Cricetulus griseus I79_003830 Calcium-binding protein p22

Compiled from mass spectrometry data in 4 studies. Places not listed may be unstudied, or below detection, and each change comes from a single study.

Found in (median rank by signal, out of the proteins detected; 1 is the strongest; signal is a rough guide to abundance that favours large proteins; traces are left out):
CHO-K1GS cells; #1300 of 4700 (1 study)
CHO-K1 cells; #1400 of 4400 (3 studies, 1000 to 1400)

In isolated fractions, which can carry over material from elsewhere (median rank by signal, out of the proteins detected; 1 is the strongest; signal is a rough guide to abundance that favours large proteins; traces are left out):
CHO cells, subcellular fractions pooled; #550 of 4600 (1 study)